== Felis catus GSN (Gelsolin) ==

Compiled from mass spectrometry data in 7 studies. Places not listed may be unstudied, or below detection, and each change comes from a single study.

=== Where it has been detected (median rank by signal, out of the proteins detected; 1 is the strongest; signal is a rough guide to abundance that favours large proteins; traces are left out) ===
* blood serum: no. 30 of 860 (2 studies, 27 to 33)
* renal medulla: no. 87 of 2400 (1 study)
* connective tissue: no. 120 of 1800 (1 study)
* renal cortex: no. 220 of 2600 (1 study)
* urine: no. 85 of 200 (1 study)
* adipose tissue: no. 140 of 350 (1 study)
* oocytes: no. 590 of 3200 (1 study)
* skeletal muscle: no. 580 of 2100 (1 study)
* brain: no. 500 of 1300 (1 study)